Title: Glycine max LOC100816810, 6-phosphogluconate dehydrogenase NADP-binding domain-containing protein

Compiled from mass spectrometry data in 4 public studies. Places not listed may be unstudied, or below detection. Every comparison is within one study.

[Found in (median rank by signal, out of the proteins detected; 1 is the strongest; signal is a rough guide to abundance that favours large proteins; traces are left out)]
• alternative protein food; no. 1200 of 4300 (1 study)
• seed; no. 1400 of 3500 (1 study)
• root; no. 2200 of 5500 (1 study)
• leaf; no. 2700 of 7200 (1 study)